Title: Large ribosomal subunit protein eL14 (RpL14) in Drosophila melanogaster

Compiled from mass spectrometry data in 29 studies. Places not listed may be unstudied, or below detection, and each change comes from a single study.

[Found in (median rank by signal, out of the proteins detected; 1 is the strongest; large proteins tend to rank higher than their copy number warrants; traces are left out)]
- testis  #65 of 5700 (1 study)
- prepupa  #130 of 6900 (1 study)
- male accessory gland  #86 of 1500 (1 study)
- S2 cells  #110 of 1400 (1 study)
- S2R+ cells  #220 of 4200 (1 study)
- embryo  #140 of 1600 (1 study)
- S2 cells (Drosophila melanogaster with Cricket paralysis virus)  #110 of 750 (2 studies, 80 to 140)
- trachea  #120 of 700 (1 study)
- head  #330 of 4600 (4 studies, 170 to 400)
- flight muscle  #230 of 2200 (1 study)
- whole body  #350 of 2500 (4 studies, 49 to 390)
- female reproductive tract  #330 of 1700 (1 study)
- midgut  #310 of 1400 (3 studies, 110 to 360)
- larva  #900 of 5100 (2 studies, 73 to 1700)
- preblastoderm embryo extract  #730 of 2500 (1 study)

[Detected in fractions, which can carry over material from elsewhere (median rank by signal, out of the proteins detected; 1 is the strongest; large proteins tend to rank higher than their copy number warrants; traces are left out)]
- L2-4 cells, membranes  #13 of 3900 (1 study)
- L2-4 cells, final pellet  #13 of 3300 (1 study)
- L2-4 cells, cytoplasm  #18 of 3300 (1 study)
- L2-4 cells, soluble nuclear extract  #22 of 3800 (1 study)
- Kc167 cells, nucleus  #24 of 3600 (1 study)
- embryo, nuclear matrix  #26 of 1300 (1 study)
- L2-4 cells, chromatin  #50 of 3400 (1 study)
- S2 cells, lipid droplets  #78 of 4100 (1 study)
- embryo, nucleus  #340 of 3600 (1 study)
- brain, mitochondria  #440 of 2000 (1 study)

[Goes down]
- P. entomophila infection (6 h) vs uninfected [dissected guts of adult male Drosophila melanogaster]: 1.5-fold (n=5)
- P. entomophila infection (16 h) vs uninfected [dissected guts of adult male Drosophila melanogaster]: 1.6-fold (n=5)
- P. entomophila infection (16 h) vs uninfected [dissected guts of adult female Drosophila melanogaster]: 1.7-fold (n=5)
- lgl mutant vs wild type, at 18 h [heads of adult Drosophila melanogaster]: 4.6-fold (n=3)
- lgl mutant vs wild type, at 6 h [intestines of adult Drosophila melanogaster]: 2.5-fold (n=3)

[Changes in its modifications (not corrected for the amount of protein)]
- K83 SUMOylation (diGly remnant on lysine) (P55841): 6xHis-SUMO-TR pull-down vs wild-type control pull-down [ovaries of adult Drosophila melanogaster, Ni-affinity purified and K-GG enriched]: quantified only in His-SUMO (n=3)
- K87 SUMOylation (diGly remnant on lysine) (P55841): 6xHis-SUMO-TR pull-down vs wild-type control pull-down [ovaries of adult Drosophila melanogaster, Ni-affinity purified and K-GG enriched]: quantified only in His-SUMO (n=3)